Transmembrane protein 102 (TMEM102) in Homo sapiens

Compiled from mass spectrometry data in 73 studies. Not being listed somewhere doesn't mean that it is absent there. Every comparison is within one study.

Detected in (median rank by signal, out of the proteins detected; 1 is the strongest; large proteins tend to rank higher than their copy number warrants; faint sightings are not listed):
* blastocyst — #1800 of 5800 (1 study)
* intestine — #1500 of 2600 (1 study)
* germinal vesicle oocytes — #2400 of 6000 (1 study)
* pancreas — #2700 of 5400 (2 studies, 1400 to 4000)
* renal proximal tubular epithelial cells (Homo sapiens with BK polyomavirus) — #3200 of 6400 (1 study)
* jejunal enteroids — #3300 of 6700 (1 study)
* renal proximal tubular epithelial cells — #3300 of 6400 (1 study)
* pancreatic cancer cells — #3300 of 6300 (1 study)
* 2-cell embryo — #3300 of 6100 (1 study)
* RKO cells — #3600 of 7300 (3 studies, 3400 to 4200)
* 22Rv1 cells — #3800 of 7300 (1 study)
* MM.1S cells — #4200 of 8300 (1 study)
* PC-3 cells — #4000 of 7500 (1 study)
* jejunal mucosa — #3800 of 6400 (1 study)
* kidney endothelial cells — #4300 of 8500 (1 study)
* ovarian tumor — #4000 of 7300 (1 study)
* lung endothelial cells — #4400 of 8500 (1 study)
* aortic endothelial cells — #4400 of 8600 (1 study)
* HEK293 Flp-In cells — #4500 of 8400 (1 study)
* U-87 MG cells — #4200 of 7400 (1 study)
* jejunal enterocytes — #3900 of 6200 (1 study)
* EGI-1 cells — #3800 of 5800 (1 study)
* HEK293T cells — #4400 of 7800 (2 studies, 4000 to 4700)
* brain endothelial cells — #4600 of 8500 (1 study)
* MDA-MB-468 cells — #5300 of 11000 (1 study)
* exocrine pancreas parenchyma — #3900 of 5900 (1 study)
* Ishikawa cells — #4300 of 6800 (1 study)
* GAMG cells — #4600 of 7400 (1 study)
* HEK293 cells — #4800 of 7900 (8 studies, middle half 4200 to 5600)
* blood outgrowth endothelial cells — #4900 of 8300 (1 study)
* LS180 cells — #5600 of 11000 (1 study)
* liver endothelial cells — #5000 of 8400 (1 study)
* enteroids — #4300 of 6300 (1 study)
* cardiac endothelial cells — #5000 of 8400 (1 study)
* OCI-Ly1 cells — #4900 of 7900 (1 study)
* colon organoids — #4500 of 6800 (1 study)
* MCF-7 cells — #5000 of 8300 (3 studies, 4800 to 5200)
* SW1463 cells — #5200 of 8600 (1 study)
* lymphoma cell lines — #5400 of 9100 (1 study)
* HT-29 cells — #5500 of 9400 (2 studies, 4700 to 6300)
* T-REx-293 cells — #5400 of 8900 (1 study)
* Flp-In 293 cells — #5000 of 7700 (1 study)
* cultured cancer cells — #5300 of 8300 (1 study)
* Ramos cells — #4800 of 6800 (1 study)
* T-ALL cells — #5000 of 7500 (1 study)
* 1321N1 cells — #6100 of 11000 (1 study)
* SNU-C5 cells (Homo sapiens with Escherichia coli) — #5600 of 9100 (1 study)
* A549 cells — #5400 of 8200 (2 studies, 5200 to 5500)
* NCI-H660 cells — #5800 of 9500 (1 study)
* SNU-C5 cells — #5300 of 8000 (1 study)
* prostate cancer cells — #5900 of 9600 (1 study)
* SW480 cells — #5600 of 8800 (2 studies, 5500 to 5800)
* HepG2 cells — #5500 of 8200 (1 study)
* ARPE-19 cells — #5600 of 8300 (1 study)
* mobilized peripheral blood CD34+ cells — #5700 of 8300 (1 study)
* HCT116 cells — #6200 of 9700 (2 studies, 5400 to 7000)
* HaCaT cells — #6000 of 9000 (2 studies, 5400 to 6700)
* HUVEC — #5900 of 8500 (1 study)
* kidney tubular epithelial cells — #6400 of 9200 (1 study)

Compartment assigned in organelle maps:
* cytosol, including cytoskeleton (UniProt gives cell membrane) — HCC827 cells, MCF7 cells
* cytosol (UniProt gives cell membrane) — HEK293 cells

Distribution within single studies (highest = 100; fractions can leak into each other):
* kidney cancer cell lines 100, large intestine cancer cell lines 97, esophagus cancer cell lines 92, haematopoietic and lymphoid cancer cell lines 86, down to soft tissue cancer cell lines 17
* SK-BR-3 cells 100, LCC2 cells 95, MCF7 cells 80, HCC70 cells 79, down to HCC1569 cells 50

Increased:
* SARS-CoV-2 infection (24 h) vs mock — human Calu-3 cells — 1.8× (n=3)
* 5 µM FRB44 vs untreated — patient-derived GNS166 glioma stem cells cultured as adherent neural stem cell cultures — 2.5× (n=4)
* 5 µM FRB56 vs untreated — patient-derived GNS166 glioma stem cells cultured as adherent neural stem cell cultures — 2.4× (n=4)
* gefitinib-resistant HCC827/GR vs parental HCC827 — human HCC827 lung adenocarcinoma cells — 2.7× (n=3)
* day 60 vs day 5 of maturation, wild type — human iPSC-derived cardiomyocytes — quantified only in WT day 60 flat (n=3)
* day 60 vs day 5 of maturation, cTnC D65A mutant — human iPSC-derived cardiomyocytes — quantified only in D65A day 60 flat (n=3)
* day 17 of differentiation vs day 0 — human induced pluripotent stem cells differentiated into keratinocytes in culture — 3.2× (n=5)
* apical-out suspension culture vs Matrigel culture, both in differentiation medium for 6 days — human jejunal enteroids derived from adult stem cells — 1.7× (n=4)
* differentiation for 10 days vs undifferentiated, wild type — human SH-SY5Y neuroblastoma cells — 2.8× (n=3)
* 2% DMSO vs N2B27 medium without DMSO — human naive pluripotent stem cells differentiated in 2D culture toward trophectoderm — 1.6×

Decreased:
* covalent PIN1 inhibitor CL41 vs DMSO — cultured human cells — 1.4× (n=2)
* CB039 (24 h) vs DMSO — human HCT-116 colon cancer cells — 1.6× (n=4)
* CB093 (24 h) vs DMSO — human HCT-116 colon cancer cells — 1.5× (n=4)
* E326K GCase overexpression vs empty vector — human Flp-In T-REx HEK293 cells inducibly expressing V5-FLAG-tagged GCase or empty vector — 1.3× (n=2)
* hypoxia (1% O2, 1 week) vs normoxia (21% O2) — human HEK293 wild-type cells — 1.6× (n=3)
* Ngn2-induced neurons (18 days) vs hiPSCs — human hiPSC-derived Ngn2-induced neurons vs human hiPSCs — 41× (n=2)
* passage 0 vs day 17 of differentiation — human induced pluripotent stem cells differentiated into keratinocytes in culture — 1.9× (n=5)
* E14 (1 µM, 18 h) vs DMSO — human MM.1S multiple myeloma cells — 1.6× (n=4)
* 5 uM brequinar (24 h) vs DMSO — human PaTu-8988T pancreatic cancer cells — 1.5× (n=3)
* JNJ-64619178 plus indisulam (96 h) vs DMSO — human PSN1 pancreatic cancer cells — 1.8× (n=8)
* retinoic acid in 3% FBS for 6 days vs undifferentiated — human SH-SY5Y neuroblastoma cells — 3.7× (n=3)

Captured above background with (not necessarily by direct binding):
* VPS72 antibody IP vs GFP antibody IP — native mononucleosome chromatin immunoprecipitates from human HEK293T cells — quantified only in VPS72 IP (n=2)
* anti-TBX5 pull-down vs control — anti-TBX5 pull-downs from nuclear extracts of human iPSC-derived cardiac progenitors — quantified only in TBX5 (n=3)

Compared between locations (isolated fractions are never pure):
* nucleus vs cytosol, resting cells — Homo sapiens CD4+ T cells — 2.3× lower (n=3)
* membrane/organelle fraction vs cytosol, resting cells — Homo sapiens CD4+ T cells — 1.7× lower (n=3)

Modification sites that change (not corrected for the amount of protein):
* S246 phosphorylation (Q8N9M5): USP7 inhibitor (2 h) vs untreated — human retinal pigment epithelial cells — 1.3× higher (n=3)
* S246 phosphorylation (Q8N9M5): USP7 inhibitor (4 h) vs untreated — human retinal pigment epithelial cells — 1.6× higher (n=2)
* S246 phosphorylation (Q8N9M5): 8 days vs 0 min of differentiation — human pluripotent stem cells differentiating into cerebral organoids — 1.3× lower (n=4)